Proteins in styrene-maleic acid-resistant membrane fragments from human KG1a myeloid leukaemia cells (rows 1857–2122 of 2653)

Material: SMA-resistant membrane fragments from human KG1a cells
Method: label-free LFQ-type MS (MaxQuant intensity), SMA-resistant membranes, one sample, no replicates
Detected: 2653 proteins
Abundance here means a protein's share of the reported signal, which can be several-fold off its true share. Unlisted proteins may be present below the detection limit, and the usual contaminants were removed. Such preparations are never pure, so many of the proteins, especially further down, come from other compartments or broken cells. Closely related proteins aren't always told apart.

| gene name | protein | abundance (ppm) | known location |
| --- | --- | --- | --- |
| ZC3H18 | Zinc finger CCCH domain-containing protein 18 | 14 | nucleus |
| TBCE | Tubulin-specific chaperone E | 14 | cytoplasm and cytoskeleton |
| PPFIA1 | Liprin-alpha-1 | 14 | cytoplasm and cell cortex |
| ACBD3 | Golgi resident protein GCP60 | 14 | Golgi and mitochondrion |
| PDLIM2 | PDZ and LIM domain protein 2 | 14 | cytoplasm and nucleus |
| CBX1 | Chromobox protein homolog 1 | 14 | nucleus |
| GGT1/GGT2P/GGT3P | Glutathione hydrolase 1 proenzyme | 14 | cell membrane |
| POLD2 | DNA polymerase delta subunit 2 | 14 | nucleus |
| SSBP1 | Single-stranded DNA-binding protein, mitochondrial | 14 | mitochondrion |
| TSG101 | Tumor susceptibility gene 101 protein | 14 | cytoplasm and early endosome membrane |
| TMEM126A | Transmembrane protein 126A | 14 | mitochondrion |
| HGH1 | Protein HGH1 homolog | 14 |  |
| VAMP2 | Vesicle-associated membrane protein 2 | 14 | cytoplasmic vesicle and secretory vesicle |
| FAM98A | Protein FAM98A | 14 |  |
| SNTB1 | Beta-1-syntrophin | 14 | cell membrane and sarcolemma |
| PFDN1 | Prefoldin subunit 1 | 14 |  |
| DSC2 | Desmocollin-2 | 14 | cell membrane and cell junction |
| AFF4 | AF4/FMR2 family member 4 | 14 | nucleus and chromosome |
| EBF1 | Transcription factor COE1 | 14 | nucleus |
| BAG4 | BAG family molecular chaperone regulator 4 | 14 | cytoplasm |
| STUB1 | E3 ubiquitin-protein ligase CHIP | 13 | cytoplasm and nucleus |
| WDR77 | Methylosome protein WDR77 | 13 | nucleus and cytoplasm |
| TAOK3 | Serine/threonine-protein kinase TAO3 | 13 | cytoplasm and cell membrane |
| DENR | Density-regulated protein | 13 | cytoplasm |
| PRPF6 | Pre-mRNA-processing factor 6 | 13 | nucleus and nucleoplasm |
| GLTP | Glycolipid transfer protein | 13 | cytoplasm |
| DUSP3 | Dual specificity protein phosphatase 3 | 13 | nucleus and cytoplasm |
| TBL2 | Transducin beta-like protein 2 | 13 |  |
| SLC4A2 | Anion exchange protein 2 | 13 | apical cell membrane and basolateral cell membrane |
| SH3GLB2 | Endophilin-B2 | 13 | cytoplasm |
| SAP30BP | SAP30-binding protein | 13 | nucleus |
| NCAPG | Condensin complex subunit 3 | 13 | nucleus and cytoplasm |
| RBM42 | RNA-binding protein 42 | 13 | nucleus and cytoplasm |
| VAPB | Vesicle-associated membrane protein-associated protein B/C | 13 | endoplasmic reticulum |
| DPP9 | Dipeptidyl peptidase 9 | 13 | cytoplasm and cytosol |
| EMC3 | ER membrane protein complex subunit 3 | 13 | endoplasmic reticulum |
| SUN2 | SUN domain-containing protein 2 | 13 | nucleus and endosome membrane |
| ABCF3 | ATP-binding cassette sub-family F member 3 | 13 |  |
| STAU1 | Double-stranded RNA-binding protein Staufen homolog 1 | 13 | cytoplasm and rough endoplasmic reticulum |
| MRPL49 | Large ribosomal subunit protein mL49 | 13 | mitochondrion |
| COPS6 | COP9 signalosome complex subunit 6 | 13 | nucleus and cytoplasm |
| MAVS | Mitochondrial antiviral-signaling protein | 13 | mitochondrion and peroxisome |
| SCARB1 | Scavenger receptor class B member 1 | 13 | cell membrane and membrane |
| AP1M1 | AP-1 complex subunit mu-1 | 13 | Golgi and cytoplasmic vesicle |
| RAD21 | Double-strand-break repair protein rad21 homolog | 13 | nucleus and chromosome |
| PIN4 | Peptidyl-prolyl cis-trans isomerase NIMA-interacting 4 | 13 | nucleus and nucleolus |
| DNAJC10 | DnaJ homolog subfamily C member 10 | 13 | endoplasmic reticulum |
| RNF214 | RING finger protein 214 | 13 |  |
| MRPL37 | Large ribosomal subunit protein mL37 | 13 | mitochondrion |
| AAMDC | Mth938 domain-containing protein | 12 | cytoplasm |
| ENO3 | Beta-enolase | 12 | cytoplasm |
| RSL1D1 | Ribosomal L1 domain-containing protein 1 | 12 | nucleus and nucleolus |
| MT-ND4 | NADH-ubiquinone oxidoreductase chain 4 | 12 | mitochondrion |
| MRPL11 | Large ribosomal subunit protein uL11m | 12 | mitochondrion |
| AKR7A2 | Aflatoxin B1 aldehyde reductase member 2 | 12 | mitochondrion and Golgi |
| DYNLT1 | Dynein light chain Tctex-type 1 | 12 | Golgi and cytoplasm |
| RTF1 | RNA polymerase-associated protein RTF1 homolog | 12 | nucleus and nucleoplasm |
| ANKRD27 | Ankyrin repeat domain-containing protein 27 | 12 | early endosome and late endosome |
| RCOR1 | REST corepressor 1 | 12 | nucleus |
| KPNA1 | Importin subunit alpha-5 | 12 | cytoplasm and nucleus |
| SLC35E1 | Solute carrier family 35 member E1 | 12 | membrane |
| RPL36AL/RPL36A | Ribosomal protein eL42-like | 12 | cytoplasm |
| CLU | Clusterin | 12 | secreted and cytoplasm |
| PEX14 | Peroxisomal membrane protein PEX14 | 12 | peroxisome |
| RCN1 | Reticulocalbin-1 | 12 | endoplasmic reticulum |
| NFATC2 | Nuclear factor of activated T-cells, cytoplasmic 2 | 12 | cytoplasm and nucleus |
| NCSTN | Nicastrin | 12 | membrane and cytoplasmic vesicle membrane |
| BIN2 | Bridging integrator 2 | 12 | cytoplasm and cell projection |
| ZDHHC5 | Palmitoyltransferase ZDHHC5 | 12 | cell membrane and synapse |
| ZNF598 | E3 ubiquitin-protein ligase ZNF598 | 12 | cytoplasm and cytosol |
| PRPF31 | U4/U6 small nuclear ribonucleoprotein Prp31 | 12 | nucleus and cajal body |
| GSK3B | Glycogen synthase kinase-3 beta | 12 | cytoplasm and nucleus |
| MRRF | Ribosome-recycling factor, mitochondrial | 12 | mitochondrion |
| MRPS26 | Small ribosomal subunit protein mS26 | 12 | mitochondrion |
| SLK | STE20-like serine/threonine-protein kinase | 12 | cytoplasm |
| TGFB1 | Transforming growth factor beta-1 proprotein | 12 | secreted and extracellular space |
| LIMD2 | LIM domain-containing protein 2 | 12 | cytoplasm and nucleus |
| SCAF4 | SR-related and CTD-associated factor 4 | 12 | nucleus |
| PNPO | Pyridoxine-5'-phosphate oxidase | 12 |  |
| ATXN2 | Ataxin-2 | 12 | cytoplasm |
| DAP3 | Small ribosomal subunit protein mS29 | 12 | mitochondrion |
| DBR1 | Lariat debranching enzyme | 12 | nucleus |
| PDHX | Pyruvate dehydrogenase protein X component, mitochondrial | 12 | mitochondrion |
| TSTD1 | Thiosulfate:glutathione sulfurtransferase | 12 | cytoplasm and perinuclear region |
| TBC1D5 | TBC1 domain family member 5 | 12 | endosome membrane and cytoplasmic vesicle |
| DUS3L | tRNA-dihydrouridine(47) synthase [NAD(P)(+)]-like | 12 |  |
| GPR89B/GPR89A | Golgi pH regulator B | 12 | Golgi |
| ARF5 | ADP-ribosylation factor 5 | 12 | Golgi and cytoplasm |
| COPS3 | COP9 signalosome complex subunit 3 | 12 | cytoplasm and nucleus |
| TRMT10C | tRNA methyltransferase 10 homolog C | 12 | mitochondrion |
| RNF11 | RING finger protein 11 | 11 | early endosome and recycling endosome |
| PIGS | GPI-anchor transamidase component PIGS | 11 | endoplasmic reticulum |
| MTAP | S-methyl-5'-thioadenosine phosphorylase | 11 | cytoplasm and nucleus |
| EMC4 | ER membrane protein complex subunit 4 | 11 | endoplasmic reticulum |
| TRIR | Telomerase RNA component interacting RNase | 11 |  |
| IGF2BP3 | Insulin-like growth factor 2 mRNA-binding protein 3 | 11 | nucleus and cytoplasm |
| GTF3C5 | General transcription factor 3C polypeptide 5 | 11 | nucleus |
| AKR1C1 | Aldo-keto reductase family 1 member C1 | 11 | cytoplasm and cytosol |
| PURB | Transcriptional regulator protein Pur-beta | 11 | nucleus |
| AK3 | GTP:AMP phosphotransferase AK3, mitochondrial | 11 | mitochondrion |
| ACSL4 | Long-chain-fatty-acid--CoA ligase 4 | 11 | mitochondrion and peroxisome |
| ZNF280C | Zinc finger protein 280C | 11 | nucleus |
| SYMPK | Symplekin | 11 | cytoplasm and cytoskeleton |
| UHRF1 | E3 ubiquitin-protein ligase UHRF1 | 11 | nucleus |
| RANBP9 | Ran-binding protein 9 | 11 | cytoplasm and nucleus |
| UBTF | Nucleolar transcription factor 1 | 11 | nucleus and nucleolus |
| ACOT1/ACOT2 | Acyl-coenzyme A thioesterase 1 | 11 | cytoplasm and cytosol |
| NAE1 | NEDD8-activating enzyme E1 regulatory subunit | 11 | cell membrane |
| ENY2 | Transcription and mRNA export factor ENY2 | 11 | nucleus and nucleoplasm |
| ACYP1 | Acylphosphatase-1 | 11 |  |
| GFPT1 | Glutamine--fructose-6-phosphate aminotransferase [isomerizing] 1 | 11 |  |
| TAPBP | Tapasin | 11 | endoplasmic reticulum |
| UBE2E2/UBE2E3 | Ubiquitin-conjugating enzyme E2 E2 | 11 |  |
| TMEM245 | Transmembrane protein 245 | 11 | membrane |
| MKI67 | Proliferation marker protein Ki-67 | 11 | chromosome and nucleus |
| SPAG9 | C-Jun-amino-terminal kinase-interacting protein 4 | 11 | cytoplasm and perinuclear region |
| GIGYF2 | GRB10-interacting GYF protein 2 | 11 |  |
| DPM1 | Dolichol-phosphate mannosyltransferase subunit 1 | 11 | endoplasmic reticulum |
| GOPC | Golgi-associated PDZ and coiled-coil motif-containing protein | 11 | cytoplasm and Golgi |
| LYPLAL1 | Lysophospholipase-like protein 1 | 11 | cytoplasm and cytosol |
| PEF1 | Peflin | 11 | cytoplasm and endoplasmic reticulum |
| SPTB | Spectrin beta chain, erythrocytic | 11 | cytoplasm and cytoskeleton |
| PSAT1 | Phosphoserine aminotransferase | 11 |  |
| HARS1 | Histidine--tRNA ligase, cytoplasmic | 11 | cytoplasm |
| TRAPPC3 | Trafficking protein particle complex subunit 3 | 11 | Golgi and endoplasmic reticulum |
| URI1 | Unconventional prefoldin RPB5 interactor 1 | 11 | nucleus and cytoplasm |
| CENTG1 |  | 11 |  |
| FAHD1 | Oxaloacetate tautomerase FAHD1, mitochondrial | 11 | mitochondrion and cytoplasm |
| REPS1 | RalBP1-associated Eps domain-containing protein 1 | 11 | membrane and clathrin-coated pit |
| NDUFA4 | Cytochrome c oxidase subunit NDUFA4 | 11 | mitochondrion |
| TBRG4 | FAST kinase domain-containing protein 4 | 11 | mitochondrion |
| OXR1 | Oxidation resistance protein 1 | 11 | mitochondrion |
| MAP1LC3B/MAP1LC3B2 | Microtubule-associated protein 1 light chain 3 beta | 11 | cytoplasmic vesicle and autophagosome membrane |
| NEK9 | Serine/threonine-protein kinase Nek9 | 11 | cytoplasm and nucleus |
| XRCC1 | DNA repair protein XRCC1 | 11 | nucleus and chromosome |
| TKFC | Triokinase/FMN cyclase | 11 |  |
| COMMD4 | COMM domain-containing protein 4 | 11 | cytoplasm and nucleus |
| HYPK | Huntingtin-interacting protein K | 11 | nucleus and cytoplasm |
| LRRC40 | Leucine-rich repeat-containing protein 40 | 11 |  |
| GAR1 | H/ACA ribonucleoprotein complex subunit 1 | 11 | nucleus and nucleolus |
| WDHD1 | WD repeat and HMG-box DNA-binding protein 1 | 11 | nucleus and nucleoplasm |
| AKAP8 | A-kinase anchor protein 8 | 11 | nucleus and nucleolus |
| THEM6 | Protein THEM6 | 11 | secreted |
| COX17 | Cytochrome c oxidase copper chaperone | 11 | mitochondrion and cytoplasm |
| CCDC9 | Coiled-coil domain-containing protein 9 | 11 |  |
| MPG | DNA-3-methyladenine glycosylase | 11 | cytoplasm and mitochondrion |
| CLIC4 | Chloride intracellular channel protein 4 | 10 | cytoplasm and cytoskeleton |
| NSF | Vesicle-fusing ATPase | 10 | cytoplasm |
| ARHGAP17 | Rho GTPase-activating protein 17 | 10 | membrane and cytoplasm |
| VBP1 | Prefoldin subunit 3 | 10 | cytoplasm and nucleus |
| MFF | Mitochondrial fission factor | 10 | mitochondrion and peroxisome |
| NMD3 | 60S ribosomal export protein NMD3 | 10 | cytoplasm and nucleus |
| EML4 | Echinoderm microtubule-associated protein-like 4 | 10 | cytoplasm and cytoskeleton |
| CCDC86 | Coiled-coil domain-containing protein 86 | 10 | nucleus and chromosome |
| TNS3 | Tensin-3 | 10 | cell junction and focal adhesion |
| C8orf33 | UPF0488 protein C8orf33 | 10 |  |
| ALDH5A1 | Succinate-semialdehyde dehydrogenase, mitochondrial | 10 | mitochondrion |
| MOGS | Mannosyl-oligosaccharide glucosidase | 10 | endoplasmic reticulum |
| ALG9 | Alpha-1,2-mannosyltransferase ALG9 | 10 | endoplasmic reticulum |
| DDT/DDTL | D-dopachrome decarboxylase | 10 | cytoplasm |
| SLC25A13 | Electrogenic aspartate/glutamate antiporter SLC25A13, mitochondrial | 10 | mitochondrion |
| CARMIL2 | Capping protein, Arp2/3 and myosin-I linker protein 2 | 10 | cytoplasm and cytoskeleton |
| CSNK2A2 | Casein kinase II subunit alpha' | 10 | nucleus and cytoplasm |
| CHERP | Calcium homeostasis endoplasmic reticulum protein | 9.9 | cytoplasm and perinuclear region |
| ADGRE2 | Adhesion G protein-coupled receptor E2 | 9.9 | cell membrane and cell projection |
| DRG2 | Developmentally-regulated GTP-binding protein 2 | 9.9 | nucleus and cytoplasm |
| TIMM29 | Mitochondrial import inner membrane translocase subunit Tim29 | 9.9 | mitochondrion |
| TIMM9 | Mitochondrial import inner membrane translocase subunit Tim9 | 9.9 | mitochondrion |
| TBC1D15 | TBC1 domain family member 15 | 9.9 | cytoplasm |
| UBAP2 | Ubiquitin-associated protein 2 | 9.8 | nucleus and chromosome |
| MRPL45 | Large ribosomal subunit protein mL45 | 9.8 | mitochondrion |
| ROCK2 | Rho-associated protein kinase 2 | 9.8 | cytoplasm and cell membrane |
| SLC1A4 | Neutral amino acid transporter A | 9.8 | membrane and melanosome |
| SLC20A2 | Sodium-dependent phosphate transporter 2 | 9.8 | cell membrane and apical cell membrane |
| MYO9B | Unconventional myosin-IXb | 9.7 | cytoplasm and cell cortex |
| ARL8B | ADP-ribosylation factor-like protein 8B | 9.7 | late endosome membrane and lysosome |
| COQ9 | Ubiquinone biosynthesis protein COQ9, mitochondrial | 9.7 | mitochondrion |
| SLC25A12 | Electrogenic aspartate/glutamate antiporter SLC25A12, mitochondrial | 9.7 | mitochondrion |
| RYBP | RING1 and YY1-binding protein | 9.7 | nucleus and cytoplasm |
| SLC7A1 | High affinity cationic amino acid transporter 1 | 9.6 | cell membrane |
| HIBADH | 3-hydroxyisobutyrate dehydrogenase, mitochondrial | 9.6 | mitochondrion |
| TRMT6 | tRNA (adenine(58)-N(1))-methyltransferase non-catalytic subunit TRM6 | 9.6 | nucleus |
| TUBA4A | Tubulin alpha-4A chain | 9.6 | cytoplasm and cytoskeleton |
| POGZ | Pogo transposable element with ZNF domain | 9.6 | nucleus and chromosome |
| PPIL1 | Peptidyl-prolyl cis-trans isomerase-like 1 | 9.6 | nucleus |
| VPS18 | Vacuolar protein sorting-associated protein 18 homolog | 9.5 | late endosome membrane and lysosome |
| COPS5 | COP9 signalosome complex subunit 5 | 9.5 | cytoplasm and cytosol |
| OXA1L | Mitochondrial inner membrane protein OXA1L | 9.5 | mitochondrion |
| RUNX1 | Runt-related transcription factor 1 | 9.5 | nucleus |
| CHLSN | Protein cholesin | 9.5 | secreted |
| NDUFA11 | NADH dehydrogenase [ubiquinone] 1 alpha subcomplex subunit 11 | 9.4 | mitochondrion |
| XPO7 | Exportin-7 | 9.4 | cytoplasm and nucleus |
| PAPLN | Papilin | 9.4 | secreted |
| WNK1 | Serine/threonine-protein kinase WNK1 | 9.4 | cytoplasm and nucleus |
| VPS51 | Vacuolar protein sorting-associated protein 51 homolog | 9.4 | Golgi and recycling endosome |
| GADD45GIP1 | Large ribosomal subunit protein mL64 | 9.4 | mitochondrion and nucleus |
| SPC25 | Kinetochore protein Spc25 | 9.3 | nucleus and chromosome |
| UBXN7 | UBX domain-containing protein 7 | 9.3 | nucleus |
| FECH | Ferrochelatase, mitochondrial | 9.3 | mitochondrion |
| TCERG1 | Transcription elongation regulator 1 | 9.3 | nucleus |
| TOLLIP | Toll-interacting protein | 9.3 | cytoplasm and endosome |
| PMVK | Phosphomevalonate kinase | 9.3 | cytoplasm and cytosol |
| VPS29 | Vacuolar protein sorting-associated protein 29 | 9.3 | cytoplasm and membrane |
| HIRIP3 | HIRA-interacting protein 3 | 9.2 | nucleus |
| EXOSC5 | Exosome complex component RRP46 | 9.2 | nucleus and nucleolus |
| SERPINH1 | Serpin H1 | 9.2 | endoplasmic reticulum |
| CASP3 | Caspase-3 | 9.2 | cytoplasm |
| STRN | Striatin | 9.2 | cytoplasm and membrane |
| C11orf68 | UPF0696 protein C11orf68 | 9.2 |  |
| CUL2 | Cullin-2 | 9.2 | nucleus |
| MANF | Mesencephalic astrocyte-derived neurotrophic factor | 9.1 | secreted and endoplasmic reticulum |
| METAP1 | Methionine aminopeptidase 1 | 9.1 | cytoplasm |
| EXOSC2 | Exosome complex component RRP4 | 9.1 | cytoplasm and nucleus |
| LIMD1 | LIM domain-containing protein 1 | 9.1 | cytoplasm and nucleus |
| BRI3BP | BRI3-binding protein | 9.1 | mitochondrion |
| PTCD3 | Small ribosomal subunit protein mS39 | 9.1 | mitochondrion |
| TIMMDC1 | Complex I assembly factor TIMMDC1, mitochondrial | 9.1 | mitochondrion |
| GYS1 | Glycogen [starch] synthase, muscle | 9.1 |  |
| SLC27A4 | Long-chain fatty acid transport protein 4 | 9.1 | endoplasmic reticulum |
| TTC7B | Tetratricopeptide repeat protein 7B | 9.1 | cytoplasm and cytosol |
| MSH6 | DNA mismatch repair protein Msh6 | 9 | nucleus and chromosome |
| LDAF1 | Lipid droplet assembly factor 1 | 9 | endoplasmic reticulum and lipid droplet |
| M0QYT0 | RRM domain-containing protein | 9 |  |
| ATAD1 | Outer mitochondrial transmembrane helix translocase | 8.9 | mitochondrion and peroxisome |
| APOD | Apolipoprotein D | 8.9 | secreted |
| TACC1 | Transforming acidic coiled-coil-containing protein 1 | 8.9 | cytoplasm and nucleus |
| MCRIP1 | Mapk-regulated corepressor-interacting protein 1 | 8.9 | nucleus and cytoplasm |
| PSMB10 | Proteasome subunit beta type-10 | 8.9 | cytoplasm and nucleus |
| CLCN6 | H(+)/Cl(-) exchange transporter 6 | 8.8 | late endosome membrane |
| ARID1A | AT-rich interactive domain-containing protein 1A | 8.8 | nucleus |
| TXNRD1 | Thioredoxin reductase 1, cytoplasmic | 8.8 | cytoplasm and nucleus |
| TTC9C | Tetratricopeptide repeat protein 9C | 8.8 |  |
| VPS4A | Vacuolar protein sorting-associated protein 4A | 8.8 | late endosome membrane and midbody |
| ATP6V1C1 | V-type proton ATPase subunit C 1 | 8.7 | cytoplasmic vesicle and secretory vesicle |
| PALS2 | Protein PALS2 | 8.7 | membrane |
| ABHD11 | sn-1-specific diacylglycerol lipase ABHD11 | 8.7 | mitochondrion |
| GCLC | Glutamate--cysteine ligase catalytic subunit | 8.7 |  |
| GPS1 | COP9 signalosome complex subunit 1 | 8.7 | cytoplasm and nucleus |
| TGS1 | Trimethylguanosine synthase | 8.6 | cytoplasm and nucleus |
| CNP | 2',3'-cyclic-nucleotide 3'-phosphodiesterase | 8.6 | membrane and melanosome |
| SMARCC2 | SWI/SNF complex subunit SMARCC2 | 8.6 | nucleus |
| EMG1 | Ribosomal RNA small subunit methyltransferase NEP1 | 8.6 | nucleus and nucleolus |
| PRPS1 | Ribose-phosphate pyrophosphokinase 1 | 8.6 |  |
| SUMO1/SUMO1P1 | Small ubiquitin-related modifier 1 | 8.5 | nucleus and cytoplasm |
| PRPF3 | U4/U6 small nuclear ribonucleoprotein Prp3 | 8.5 | nucleus |
| SNX17 | Sorting nexin-17 | 8.5 | cytoplasm and early endosome |
| EXOSC9 | Exosome complex component RRP45 | 8.5 | cytoplasm and nucleus |
| MRPL16 | Large ribosomal subunit protein uL16m | 8.5 | mitochondrion |
| SUCLG2 | Succinate--CoA ligase [GDP-forming] subunit beta, mitochondrial | 8.5 | mitochondrion |
| CALU | Calumenin | 8.5 | endoplasmic reticulum and Golgi |
| GAPVD1 | GTPase-activating protein and VPS9 domain-containing protein 1 | 8.5 | membrane and endosome |
| HTRA2 | Serine protease HTRA2, mitochondrial | 8.5 | mitochondrion and endoplasmic reticulum |
| TMT1A | Thiol S-methyltransferase TMT1A | 8.5 | lipid droplet and endoplasmic reticulum |
| ERMP1 | Endoplasmic reticulum metallopeptidase 1 | 8.4 | endoplasmic reticulum |
| NOSIP | Nitric oxide synthase-interacting protein | 8.4 | cytoplasm and nucleus |
| NELFB | Negative elongation factor B | 8.4 | nucleus |
| ABHD17B | Alpha/beta hydrolase domain-containing protein 17B | 8.4 | cell membrane and recycling endosome membrane |
| TPMT | Thiopurine S-methyltransferase | 8.4 | cytoplasm |
| FAM83H | Protein FAM83H | 8.3 | cytoplasm and cytoskeleton |
| EXOC7 | Exocyst complex component 7 | 8.3 | cytoplasm and cytosol |
| NIFK | MKI67 FHA domain-interacting nucleolar phosphoprotein | 8.3 | nucleus and nucleolus |
| JAK3 | Tyrosine-protein kinase JAK3 | 8.3 | endomembrane system and cytoplasm |
| ACADSB | Short/branched chain specific acyl-CoA dehydrogenase, mitochondrial | 8.3 | mitochondrion |
| PREP | Prolyl endopeptidase | 8.3 | cytoplasm |
| PIR | Pirin | 8.3 | nucleus and cytoplasm |
| VAMP7 | Vesicle-associated membrane protein 7 | 8.3 | cytoplasmic vesicle and secretory vesicle membrane |